## Homo sapiens NEMP1, Nuclear envelope integral membrane protein 1

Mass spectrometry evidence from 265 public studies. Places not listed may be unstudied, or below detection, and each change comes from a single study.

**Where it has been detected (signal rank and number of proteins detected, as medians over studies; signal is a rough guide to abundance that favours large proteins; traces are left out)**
• Flp-In T-REx 293 cells  #1000 of 8300 (1 study)
• SK-HEP-1 cells  #840 of 3600 (1 study)
• IMR-90 cells  #1700 of 7500 (1 study)
• T-REx-293 cells  #1900 of 8900 (1 study)
• LGG275 astrocytoma cells  #1500 of 5300 (1 study)
• CD8+ CAR-T cells  #2100 of 6400 (1 study)
• CD4+ CAR-T cells  #1900 of 5100 (1 study)
• BE(2)-C cells  #2300 of 7400 (1 study)
• LX-2 cells  #2300 of 7300 (2 studies, 1500 to 3100)
• NCI-H660 cells  #2600 of 9500 (1 study)
• LPS141 cells  #2200 of 6600 (1 study)
• QBI-293 cells  #2300 of 7000 (1 study)
• OV231 cells  #2400 of 7200 (1 study)
• BT-549 cells  #2200 of 5200 (2 studies, 2100 to 2300)
• skin tumor  #2500 of 6500 (1 study)
• RH36 cells  #2100 of 4300 (1 study)
• Hs 578T cells  #2500 of 5800 (1 study)
• HEK293A cells  #2200 of 4400 (1 study)
• PEO1 cells  #2700 of 6300 (1 study)
• valve interstitial cells  #3000 of 7600 (1 study)
• glioblastoma stem cells  #1700 of 2500 (1 study)
• H460 cells  #2800 of 6500 (1 study)
• MCF7 and T47D cells  #3000 of 7400 (1 study)
• neural stem cells  #3200 of 8400 (2 studies, 3100 to 3300)
• H441 cells  #3200 of 7700 (2 studies, 2900 to 3400)
• 22Rv1 cells  #2700 of 5400 (2 studies, 2400 to 3100)
• HMy2.C1R cells  #3300 of 7700 (1 study)
• MDA-MB-231 cells  #3600 of 9300 (5 studies, 2800 to 5600)
• HEK293 cells  #3200 of 7100 (25 studies, middle half 2600 to 4200)
• Huh7 cells (Homo sapiens with Severe acute respiratory syndrome coronavirus 2)  #3300 of 7600 (1 study)
• 143B cells  #2600 of 4500 (1 study)
• HSMM-C3 cells  #2500 of 4100 (1 study)
• RKO cells  #3200 of 7000 (5 studies, 2000 to 5000)
• prostate cancer cells  #3800 of 9600 (1 study)
• 293T cells (Homo sapiens with Severe acute respiratory syndrome coronavirus 2)  #3400 of 7600 (1 study)
• A673 cells  #3100 of 6300 (1 study)
• foreskin fibroblasts  #3300 of 7200 (1 study)
• 293T cells  #3400 of 7600 (1 study)
• THP-1 macrophages  #3000 of 5600 (1 study)
• CHME3 cells  #2500 of 3800 (1 study)
• U2OS cells  #3400 of 7000 (6 studies, 1700 to 6600)
• CD4+ T cells  #3600 of 7700 (2 studies, 2100 to 5000)
• HAP1 cells  #3400 of 7100 (5 studies, 2600 to 4400)
• BLM cells  #3600 of 7700 (1 study)
• T-ALL cells  #3600 of 7500 (1 study)
• H1299 cells  #3600 of 7500 (2 studies, 3200 to 4100)
• HL-60 cells  #3200 of 5700 (1 study)
• MCF-7 cells  #3600 of 7200 (9 studies, middle half 3400 to 3800)
• OCI-AML3 cells  #2800 of 4300 (1 study)
• Calu-3 cells  #3700 of 7400 (2 studies, 2600 to 4800)
• MFM223 and MDA-MB-231 cells  #3600 of 6900 (1 study)
• SEM cells  #3900 of 8100 (1 study)
• trophectoderm-like cells  #4100 of 8600 (1 study)
• cultured cancer cells  #4000 of 8300 (1 study)
• astrocytes (Homo sapiens with Human immunodeficiency virus 1 with Severe acute respiratory syndrome coronavirus 2)  #3300 of 5600 (1 study)
• SW480 cells  #3800 of 7400 (6 studies, 1900 to 4700)
• N/TERT-1 keratinocytes  #3700 of 6900 (1 study)
• differentiated neural progenitor cells  #3400 of 5900 (1 study)
• AC16 cells  #3600 of 6500 (2 studies, 3500 to 3700)
• Caco-2 cells  #3800 of 7400 (1 study)
• SUM159PT cells  #3800 of 7200 (1 study)
• T47D cells  #3700 of 6900 (1 study)
• embryoid bodies  #3800 of 7200 (1 study)
• neural progenitor cells  #3600 of 6500 (2 studies, 3300 to 4000)
• OV81.2 cells  #3800 of 7200 (1 study)
• Caco-2 cells (Homo sapiens with Severe acute respiratory syndrome coronavirus 2)  #3900 of 7400 (1 study)
• K562 cells  #3900 of 7300 (9 studies, middle half 2700 to 4100)
• Huh7 cells  #4000 of 7600 (7 studies, 2100 to 7000)
• OVCAR-3 cells  #4300 of 8700 (2 studies, 3100 to 5500)
• glioma stem cells  #4300 of 8500 (2 studies, 2000 to 6600)
• HPAF-II cells  #3200 of 4900 (1 study)
• AML cells  #3500 of 5700 (1 study)
• iPSC-derived cardioids  #3100 of 4600 (1 study)
• NALM-6 cells  #4200 of 8100 (1 study)
• DAOY cells  #3900 of 7000 (1 study)
• astrocytes (Homo sapiens with Severe acute respiratory syndrome coronavirus 2)  #3500 of 5600 (1 study)
• SW1463 cells  #4400 of 8600 (1 study)
• HEK293T cells  #4000 of 7200 (12 studies, middle half 3300 to 4500)
• HFFF2 cells (Homo sapiens with Human betaherpesvirus 5)  #3900 of 6800 (1 study)
• iPSC-derived neural cells  #4300 of 8300 (1 study)
• RD cells  #4200 of 7700 (2 studies, 2800 to 5500)
• peripheral blood mononuclear cells  #3700 of 5900 (1 study)
• NCI-H929 cells  #4400 of 8500 (1 study)
• Huh7 cells (Homo sapiens with SARS coronavirus)  #3800 of 6500 (1 study)
• SK-N-BE(2)-C cells  #3300 of 4700 (1 study)
• astrocytes  #3600 of 5600 (1 study)
• iPSC-derived astrocytes  #4000 of 6900 (2 studies, 3400 to 4600)
• GAMG cells  #4000 of 7000 (2 studies, 3200 to 4800)
• PANC-1 cells  #4300 of 7800 (3 studies, 3400 to 5800)
• VCaP cells  #4100 of 7100 (1 study)
• Ewing sarcoma xenograft tumors (Homo sapiens with Mus musculus)  #3600 of 5600 (1 study)
• hESC-derived organoids  #4100 of 7200 (1 study)
• pluripotent stem cells  #3600 of 5600 (1 study)
• A549 cells  #4200 of 7400 (12 studies, middle half 4100 to 4600)
• stem cell-derived cerebral organoids  #3600 of 5600 (1 study)
• MOLT-4 cells  #3800 of 6100 (1 study)
• fibroblasts  #4200 of 7500 (2 studies, 3500 to 5000)
• SaOS-2 cells  #4100 of 7000 (1 study)
• Huh7 cells (Homo sapiens with MERS coronavirus)  #4100 of 6900 (1 study)
• KM12SM cells  #4100 of 6700 (1 study)
• EBC-1 cells  #4200 of 7100 (1 study)
• SW620 cells  #4300 of 7300 (2 studies, 4100 to 4400)
• iPSC-derived cardiomyocytes  #5200 of 11000 (1 study)
• tumor pericytes  #3700 of 5600 (1 study)
• ARPE-19 cells  #4600 of 8300 (1 study)
• thoracic aorta  #4200 of 6800 (1 study)
• SK-MEL-2 cells  #4100 of 6600 (1 study)
• mesangial cells  #4200 of 6800 (1 study)
• OVCAR-8 cells  #4200 of 6600 (1 study)
• SH-SY5Y cells  #4700 of 8400 (5 studies, 3100 to 6700)
• PSN1 cells  #4800 of 8900 (1 study)
• AsPC-1 cells  #4200 of 6700 (1 study)
• NB1 cells  #4700 of 8300 (2 studies, 3600 to 5800)
• A549 cells (Homo sapiens with Influenza A virus)  #4800 of 8800 (2 studies, 4200 to 5500)
• NCI-H1568 cells  #4400 of 7200 (1 study)
• synovial membrane  #4300 of 7000 (1 study)
• THP-1 cells  #4100 of 6200 (4 studies, 3700 to 4300)
• SNU-C5 cells  #4700 of 8000 (1 study)
• NCI-H1975 cells  #4600 of 7900 (1 study)
• MEL202 R625G-DEG cells  #4600 of 7900 (1 study)
• soleus muscle  #4000 of 5800 (1 study)
• KM12L4a cells  #3900 of 5600 (1 study)
• MIA PaCa-2 cells  #4600 of 7700 (2 studies)
• iPSC-derived cardiac cells  #4400 of 6800 (1 study)
• PC-3 cells  #4600 of 7700 (2 studies, 4300 to 5000)
• GSC456 glioblastoma stem cells  #4400 of 7000 (1 study)
• SNU-C5 cells (Homo sapiens with Escherichia coli)  #5000 of 9100 (1 study)
• Calu-3 cells (Homo sapiens with Severe acute respiratory syndrome coronavirus 2)  #4600 of 7400 (3 studies, 3100 to 5200)
• SK-N-BE(2) cells  #4600 of 7600 (1 study)
• MV4-11 cells  #4900 of 8400 (2 studies, 3300 to 6500)
• BT-20 cells  #4800 of 8100 (1 study)
• SK-MEL-147 cells  #4800 of 8000 (1 study)
• Merkel cell carcinoma xenograft tumor (Homo sapiens with Mus musculus)  #5600 of 11000 (1 study)
• A431 cells  #4800 of 8000 (2 studies, 4200 to 5400)
• 1BR3-hTERT cells  #4600 of 7400 (1 study)
• induced pluripotent stem cells  #4800 of 7800 (5 studies, 4100 to 6100)
• MDA-MB-468 cells  #5600 of 11000 (1 study)
• pericytes  #4400 of 6500 (1 study)
• Ewing sarcoma cells  #4700 of 7300 (1 study)
• HT-1080 cells  #5000 of 8500 (2 studies, 4400 to 5700)
• HT-29 cells  #5200 of 9100 (3 studies, 2000 to 5400)
• OPM-2 cells  #5000 of 8100 (1 study)
• A549-hACE2 cells (Homo sapiens with Severe acute respiratory syndrome coronavirus 2)  #4500 of 6700 (1 study)
• A549-hACE2 cells  #4500 of 6700 (1 study)
• pericytes (Homo sapiens with Human immunodeficiency virus 1 with Severe acute respiratory syndrome coronavirus 2)  #4500 of 6500 (1 study)
• K029A cells  #4500 of 6600 (1 study)
• MelJuSo cells  #4500 of 6700 (1 study)
• pericytes (Homo sapiens with Severe acute respiratory syndrome coronavirus 2)  #4500 of 6500 (1 study)
• DLD-1 cells  #5400 of 9300 (2 studies, 4100 to 6700)
• hTERT RPE-1 cells  #4700 of 7100 (1 study)
• KYSE-270 cells  #5100 of 8300 (1 study)
• HFFF-TERT fibroblasts (Homo sapiens with Human betaherpesvirus 5)  #4700 of 7000 (2 studies, 4300 to 5100)
• Ishikawa cells  #4700 of 6800 (1 study)
• HFFF2 cells  #4700 of 6700 (1 study)
• KM12C cells  #4700 of 6800 (1 study)
• HEK293 Flp-In cells  #5300 of 8400 (1 study)
• microglia  #4900 of 7200 (1 study)
• NCI-H2030 cells  #5100 of 7900 (1 study)
• medulloblastoma  #5300 of 8200 (1 study)
• kidney tubular epithelial cells  #5600 of 9200 (1 study)
• embryonic stem cells  #5200 of 8100 (4 studies, 4100 to 6400)
• medulloblastoma tumor  #5300 of 8300 (1 study)
• fibroblasts (Homo sapiens with Murine respirovirus)  #5000 of 7300 (1 study)
• U937 cells  #5000 of 7300 (1 study)
• iPSC-derived astrocytes (Homo sapiens with JC polyomavirus)  #5100 of 7600 (1 study)
• HCT116 cells  #5200 of 7800 (1 study)
• RC-K8 cells  #5300 of 7800 (1 study)
• HFFF-TERT fibroblasts (Homo sapiens with human cytomegalovirus)  #5100 of 7300 (1 study)
• Jurkat cells  #5200 of 7500 (1 study)
• SU.86.86 cells  #5400 of 7900 (1 study)
• iPSC-derived macrophages  #5900 of 9100 (1 study)
• LS180 cells  #7200 of 11000 (1 study)
• 1321N1 cells  #7200 of 11000 (1 study)

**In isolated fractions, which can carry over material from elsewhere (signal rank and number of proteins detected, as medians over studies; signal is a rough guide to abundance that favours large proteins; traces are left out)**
• HEK293T cells, SEC61b-positive ER membrane vesicles  #230 of 1700 (1 study)
• HEK293T cells, REEP5-positive ER membrane vesicles  #450 of 3700 (1 study)
• IMR-90 cells, insoluble fraction  #1500 of 7300 (1 study)
• A549 cells, late endosomes (Homo sapiens with Influenza A virus)  #1700 of 7200 (1 study)
• HEK293T cells, microsomes  #1600 of 5600 (1 study)
• glioblastoma cells, mitochondria-associated membranes  #2000 of 7500 (1 study)

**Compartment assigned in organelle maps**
• nucleus  NCI-H1975 cells, NCI-H2009 cells
• chromatin  A549 cells

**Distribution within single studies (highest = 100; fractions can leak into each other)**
• BT-549 cells 100, SK-BR-3 cells 73, MCF7 cells 67, LCC2 cells 61, down to HCC1937 cells 48
• RKO cells 100, induced pluripotent stem cells 39, HT-29 cells 38
• foreskin fibroblasts 100, embryoid bodies 52, embryonic stem cells 37
• K562 cells 100, LPS141 cells 84, BLM cells 79, MCF7 cells 77, down to Jurkat cells 29
• fractions of neural stem cells: nucleus 100, whole 62, cytosol 15
• fractions of HEK293T cells: REEP5-positive ER membrane vesicles 100, microsomes 9, whole 2
• fractions of HEK293T cells: SEC61b-positive ER membrane vesicles 100, microsomes 13, whole 8
• fractions of MDA-MB-231 cells: motile vesicles 100, large extracellular vesicles 53, blebbisomes 44, small extracellular vesicles 6

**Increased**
• osteogenic induction for 14 days vs growth medium (day 0), mock control cells — human ASC/TERT1 adipose-derived mesenchymal stem cells carrying an empty vector — 2.1× (n=3)
• BT-549 triple-negative breast cancer cells vs non-tumorigenic MCF-10A cells — human BT-549 breast cancer cells vs human MCF-10A breast epithelial cells — 4.2× (n=9)
• alpha variant SARS-CoV-2 (7 days) vs not infected — human Calu-3 lung adenocarcinoma cells — 1.4× (n=3)
• Torin plus ATR inhibitor vs Torin alone — cultured human cells (FamB set) — 1.5× (n=4)
• embryoid body differentiation vs undifferentiated stem cells — embryoid bodies differentiated from human H9 embryonic stem cells vs human H9 embryonic stem cells — 1.4× (n=3)
• neoplastic parenchyma vs histologically healthy acinar parenchyma — microdissected parenchymal regions of pancreas from pancreatic ductal adenocarcinoma patients — 3.1× (n=9)
• STIL vs FOXJ1-negative epithelium — laser-microdissected epithelial cells from human fallopian tube lesions and high-grade serous carcinoma — 1.6× (n=8)
• chronic heat stress 39 °C for 1 day vs 37 °C, wild type — human HEK293T cells — 1.7× (n=3)
• narciclasine (24 h) vs DMSO — human HMC3 microglial cells — 1.6× (n=3)
• Torin2 (24 h) vs DMSO — human HMC3 microglial cells — 1.8× (n=3)
• SARS-CoV infection (24 h) vs mock — human Huh7 hepatoma cells — 1.3× (n=3)
• day 4 of differentiation vs day 0 iPSCs — human Ff-I01 iPSCs differentiated into hepatocyte-like cells in 2D culture — 2.5× (n=2)
• day 7 of differentiation vs day 0 iPSCs — human Ff-I01 iPSCs differentiated into hepatocyte-like cells in 2D culture — 2.5× (n=3)
• day 9 of differentiation vs day 0 iPSCs — human Ff-I01 iPSCs differentiated into hepatocyte-like cells in 2D culture — 3.4× (n=3)
• day 11 of differentiation vs day 0 iPSCs — human Ff-I01 iPSCs differentiated into hepatocyte-like cells in 2D culture — 2.2× (n=3)
• activation for 6 h vs unstimulated — human Jurkat T cells — 1.5× (n=3)
• differentiation day 1 (24 h) vs proliferating myoblasts (day -1) — immortalized human KM155C25 skeletal muscle satellite cells — 1.5× (n=3)
• differentiation day 2 (48 h) vs proliferating myoblasts (day -1) — immortalized human KM155C25 skeletal muscle satellite cells — 1.4× (n=3)
• long-term estrogen-deprived (LTED) vs parental, both serum-starved and unstimulated — human MCF7 breast cancer cells — 2.4× (n=3)
• radioresistant vs parental (radiosensitive) — human MDA-MB-231 triple-negative breast cancer cells — 1.5× (n=3)
• talazoparib (50 nM, 48 h) vs DMSO — human MEL202 uveal melanoma cells with SF3B1 R625G mutation — 1.3× (n=3)
• 5 uM brequinar (7 days) vs DMSO — human PaTu-8902 pancreatic cancer cells — 1.8× (n=3)
• heterozygous USP7 knockout vs wild type, undifferentiated — human SH-SY5Y neuroblastoma cells — 1.7× (n=3)
• PMA-differentiated M0 macrophages vs undifferentiated THP-1 monocytes — PMA-differentiated human THP-1 macrophages vs human THP-1 cells — 1.5× (n=3)
• DON vs untreated — human U1 promonocytic cells latently infected with HIV-1 — 1.5× (n=3)
• DON plus prostratin vs untreated — human U1 promonocytic cells latently infected with HIV-1 — 1.7× (n=3)
• DON vs untreated — human U937 promonocytic cells — 1.5× (n=3)
• DON plus prostratin vs untreated — human U937 promonocytic cells — 1.7× (n=3)

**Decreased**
• EBV infection (2 days) vs uninfected — primary B cells isolated from human peripheral blood and cultured — 1.4× (n=3)
• EBV infection (4 days) vs uninfected — primary B cells isolated from human peripheral blood and cultured — 1.7× (n=3)
• EBV infection (7 days) vs uninfected — primary B cells isolated from human peripheral blood and cultured — 1.7× (n=3)
• EBV infection (14 days) vs uninfected — primary B cells isolated from human peripheral blood and cultured — 1.9× (n=3)
• triple-negative breast tumor vs matched adjacent non-tumor tissue — surgically resected breast tissue from patients with triple-negative breast cancer — 3.6× (n=9)
• SARS-CoV-2 infection (24 h) vs mock — human Calu-3 cells — 1.3× (n=3)
• doxycycline-induced EWSR1-ERG knockdown vs untreated — human CHLA-25 Ewing sarcoma cells with doxycycline-inducible EWSR1-ERG shRNA — 2.8× (n=3)
• FBL knockdown vs scrambled control, 96 h — cultured human cells — 1.5× (n=3)
• 5 µM FRB44 vs untreated — patient-derived GNS166 glioma stem cells cultured as adherent neural stem cell cultures — 1.5× (n=4)
• 50 µM mitragynine (24 h) vs DMSO vehicle — human HT-29 colorectal adenocarcinoma cells — quantified only in vehicle control (n=5)
• chronic BRAF-inhibitor resistant vs parental, both DMSO-treated — human K029A melanoma cells — 2× (n=3)
• CDS2 knockout vs control sgRNA — human K562 leukemia cells — 2.3× (n=4)
• LNCaP prostate cancer cells vs benign RWPE-1 cells, both in MEM — human LNCaP prostate cancer cells vs human RWPE-1 benign prostate epithelial cells — quantified only in RWPE-1 MEM (n=3)
• tamoxifen-resistant (TAMR) cells with 4-hydroxytamoxifen vs parental cells in normal medium — human MCF7 breast cancer cells — 1.6× (n=3)
• cisplatin-resistant vs cisplatin-sensitive — human MDA-MB-231 triple-negative breast cancer cells — 1.7× (n=3)
• pomalidomide (24 h) vs DMSO — human MM.1S multiple myeloma cells — 1.4× (n=2)
• YKL-06-102 (24 h) vs DMSO — human MM.1S multiple myeloma cells — 1.4× (n=2)
• CDS2 knockout vs control sgRNA — human NCI-H2030 lung cancer cells — 2× (n=4)
• ONECUT2 induction with doxycycline vs uninduced — human NCI-H510 small cell lung cancer cells with doxycycline-inducible ONECUT2 — 1.7× (n=4)
• β-boswellic acid (50 µM, 48 h) vs untreated — human PC-3 prostate cancer cells — 2.6× (n=3)
• JNJ-64619178 plus indisulam (96 h) vs DMSO — human PSN1 pancreatic cancer cells — 1.9× (n=8)
• FT671 vs DMSO, undifferentiated — human SH-SY5Y neuroblastoma cells — 1.9× (n=3)
• CDS2 knockout vs control sgRNA — human SK-MEL-2 melanoma cells — 2.4× (n=4)
• MPP8 knockout vs non-targeting control — human SK-N-BE2 neuroblastoma cells expressing Cas9 — quantified only in NTC control (n=3)
• MVA infection with cytosine arabinoside (12 h) vs mock-infected (12 h) — PMA-differentiated human THP-1 macrophages — 1.3× (n=2)
• TBXT-inhibiting DARPin D4 vs control DARPin E3_5, both with IGFBP3 knockout — human UM-Chor1 chordoma cells expressing Cas9 — 1.7× (n=3)

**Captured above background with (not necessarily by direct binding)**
• RP11-433J24.5 microprotein pull-down vs FLAG control — anti-FLAG pull-downs from human cells expressing FLAG-tagged constructs — quantified only in RP11-433J24.5 bait (n=3)
• PIH1D1 BioID vs EGFP BioID, with FBS — streptavidin pull-downs of BioID-labelled proteins from human Flp-In T-REx 293 cells — 2.3× (n=3)
• TurboID-RNF10 (24 h) pull-down vs TurboID-eGFP (6 h induction) pull-down — streptavidin pull-downs of biotinylated proteins from human HEK293 Flp-In cells expressing TurboID-RNF10 vs streptavidin pull-downs of biotinylated proteins from human HEK293 Flp-In cells expressing TurboID-eGFP — 2.3× (n=3)
• ZDHHC15(Y184G) vs wild-type ZDHHC15, both labelled with 20-cPr probe — probe-labelled, click-enriched proteins from human HEK293T cells overexpressing ZDHHC15 — quantified only in Y184G mutant (n=4)
• APEX2-lamin A fusion vs free APEX2 — streptavidin pull-downs of biotinylated proteins from live human HEK293T cells expressing APEX2 constructs — 2.5× (n=4)
• PRICKLE3 miniTurboID vs miniTurboID alone — streptavidin pull-downs of biotinylated proteins from human HEK293 T-REx cells expressing miniTurboID-V5 — 4.7× (n=5)
• CXXC1 pull-down vs IgG control — anti-IgG, anti-CXXC1 and anti-SETD1 immunoprecipitations from human multiple myeloma cells — quantified only in CXXC1 IP (n=4)
• probe 2 vs Navtemadlin alone without probe — streptavidin-enriched proteins from human SJSA-1 cells photo-crosslinked with clickable probes — quantified only in Probe 2 (n=4)
• OB-b3 probe vs parent compound OB-b alone — streptavidin-type (NeutrAvidin) enrichment of probe-labelled proteins from human SJSA-1 cells — quantified only in probe (n=4)
• probe PP-2 vs parent compound without probe — biotin-neutravidin enrichments of photo-crosslinked, clicked proteins from human SJSA-1 osteosarcoma cells — quantified only in probe (n=4)

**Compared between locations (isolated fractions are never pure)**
• nucleus vs cytosol, resting cells — Homo sapiens CD4+ T cells — 4.4× higher (n=3)
• FOXJ1-positive vs FOXJ1-negative epithelium — laser-microdissected epithelial cells from human fallopian tube lesions and high-grade serous carcinoma — 1.7× higher (n=25)
• fibroblasts vs iPSCs — Homo sapiens — 1.5× higher (n=3)
• foreskin fibroblasts vs H9 embryonic stem cells — Homo sapiens — 2.7× higher (n=3)
• microsomes vs cell lysate — human HEK293T cells expressing cleavable epitope-tagged REEP5 — 3× higher (n=3)
• hiPS cells vs HEK293 cells, both carrying inducible KRAB-dCas9 — Homo sapiens — 4× lower (n=3)
• MoVes vs small EVs — extracellular vesicles from human MDA-MB-231 breast cancer cells — 15× higher (n=3)
• nucleus vs cytosol — human neural stem cells — 6.5× higher (n=4)
• RKO cells vs iPSCs — Homo sapiens — 2.5× higher (n=3)

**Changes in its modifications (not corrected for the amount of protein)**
• S368 phosphorylation (O14524): HBSS starvation (1 h) vs fed DMEM — human A549 cells — 2.3× lower (n=6)
• S368 phosphorylation (O14524): long-term estrogen-deprived (LTED) vs parental, both serum-starved and unstimulated — human MCF7 breast cancer cells — 5× higher (n=3)
• S368 phosphorylation (O14524): copanlisib (24 h) vs vehicle control (24 h) — human pancreatic ductal adenocarcinoma cells — 1.8× lower (n=3)
• S368 phosphorylation (O14524): LB-100 (4 µM, 12 h) vs untreated — human SW-480 colorectal adenocarcinoma cells — 2.5× higher (n=4)